**Bacteroides thetaiotaomicron BT_1954, Putative surface layer protein [Q8A6D0]**

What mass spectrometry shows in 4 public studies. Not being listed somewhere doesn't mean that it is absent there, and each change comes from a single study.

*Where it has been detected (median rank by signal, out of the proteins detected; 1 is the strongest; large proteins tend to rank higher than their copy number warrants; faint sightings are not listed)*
- cultured cells | rank 870 of 2000 (2 studies, 760 to 980)

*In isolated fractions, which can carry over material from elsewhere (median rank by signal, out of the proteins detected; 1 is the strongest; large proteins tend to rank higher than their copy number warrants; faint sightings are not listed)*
- cultured cells, outer membrane vesicles | rank 24 of 760 (1 study)
- cultured cells, membranes | rank 120 of 3200 (1 study)

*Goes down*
- Bacteroides thetaiotaomicron VPI-5482 cultures in minimal medium | egg-white protein vs glucose as sole carbon source | 5.8x (n=3)
- Bacteroides thetaiotaomicron VPI-5482 cultures in minimal medium | mucin vs glucose as sole carbon source | 3.5x (n=3)
- outer membrane vesicles from cultures of Bacteroides thetaiotaomicron VPI-5482 | glucose-6-phosphate dehydrogenase (BT1221) deletion vs wild type | 1.6x (n=5)